# Phosphatidylcholine changes in human foreskin fibroblasts 48 hours after cytomegalovirus infection

Confluent, serum-starved human foreskin fibroblasts were infected with human cytomegalovirus strain TB40/E-GFP at 3 infectious units per cell, or mock-infected. Both were kept side by side in serum-free medium, and phosphatidylcholine (PC) species were measured by LC-MS/MS at 48 hours. By this time the virus has begun replicating its DNA. PC names give total carbons:double bonds across both tails.

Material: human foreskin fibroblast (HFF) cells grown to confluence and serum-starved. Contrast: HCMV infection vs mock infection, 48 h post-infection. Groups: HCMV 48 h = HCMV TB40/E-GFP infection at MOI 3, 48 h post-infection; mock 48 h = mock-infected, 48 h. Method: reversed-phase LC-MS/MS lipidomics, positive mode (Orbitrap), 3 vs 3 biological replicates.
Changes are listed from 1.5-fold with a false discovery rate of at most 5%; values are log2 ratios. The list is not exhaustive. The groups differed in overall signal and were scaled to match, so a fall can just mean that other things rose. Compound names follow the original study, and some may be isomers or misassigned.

Of 64 compounds compared, 10 were higher and none lower in “HCMV 48 h” than in “mock 48 h”.

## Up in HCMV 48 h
PC 48:2: +3.7, 3/3 agree; PC 48:4: +3.2, 3/3 agree; PC 46:2: +2.8, 3/3 agree; PC 46:1: +2.8, 3/3 agree; PC 44:0: +2.0, 3/3 agree; PC 48:5: +1.7, 3/3 agree; PC 42:0: +1.4, 3/3 agree; PC 44:1: +1.4, 3/3 agree; PC 46:3: +0.9, 3/3 agree; PC 48:7: +0.7, 3/3 agree.

Every species listed as changed is higher in infected cells. All of them have 42 to 48 total carbons, so those with 44 or more must contain a very long chain fatty acid and the 42-carbon species probably do. PC 48:2 shows the largest rise.